== Oral secretion proteins of Spodoptera littoralis larvae fed tomato leaves versus artificial diet ==

Egyptian cotton leafworm caterpillars (Spodoptera littoralis) were either reared on artificial diet throughout, or switched from artificial diet to detached tomato leaves at the second instar, because few larvae survive on tomato from hatching. Oral secretion, which is mainly regurgitated gut fluid plus saliva, was collected at the fifth instar from both groups. Tomato leaves contain proteinase inhibitors and other defences that can reshape a caterpillar's digestive enzyme repertoire.

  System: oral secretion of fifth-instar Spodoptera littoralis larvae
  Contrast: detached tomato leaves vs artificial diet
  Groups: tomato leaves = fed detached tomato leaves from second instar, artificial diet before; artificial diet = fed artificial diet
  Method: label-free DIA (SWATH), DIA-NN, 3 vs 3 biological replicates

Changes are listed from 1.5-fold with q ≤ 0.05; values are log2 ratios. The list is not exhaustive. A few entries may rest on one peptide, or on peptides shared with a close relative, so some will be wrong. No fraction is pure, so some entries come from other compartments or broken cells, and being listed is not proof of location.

Of 184 proteins tested, 8 were higher and 9 lower in “tomato leaves” than in “artificial diet”.

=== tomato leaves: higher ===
gene or accession,protein name,log2 fold change
B7SVK5,"Beta-1,3-glucanase",+5.3
HW555_001126,Uncharacterized protein,+5.3
HW555_006855,Peptidase M14 domain-containing protein,+4.0
HW555_011935,MD-2-related lipid-recognition domain-containing protein,+3.3
SFRICE_002762,SFRICE_002762,+3.1
HW555_005529,CN hydrolase domain-containing protein,+2.8
SFRICE_008455,SFRICE_008455,+2.7
LOC118278170,trypsin,+2.5

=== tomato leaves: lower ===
gene or accession,description,log2 fold change
I0B5X0,REPAT43,-5.5
HF086_015882,Peptidase S1 domain-containing protein,-5.3
HW555_012120,apyrase,-5.2
SFRICE_025759,SFRICE_025759,-4.1
HW555_010588,Peptidase C45 hydrolase domain-containing protein,-4.1
HW555_013025,Glucose-methanol-choline oxidoreductase N-terminal domain-containing protein,-3.9
HW555_008605,Vitellogenin domain-containing protein,-3.8
HW555_000749,Yellow-d,-3.8
SFRICE_018924,SFRICE_018924,-3.2

A beta-1,3-glucanase and an M14 carboxypeptidase rose strongly in tomato-fed larvae. This fits enzymes acting on plant cell-wall material and proteins. REPAT43, an S1 peptidase, an apyrase and a vitellogenin-domain protein were among those lower than on artificial diet. Fewer proteins were detected in secretion from tomato-fed larvae, so some of the largest decreases may reflect levels falling below detection rather than exact fold changes.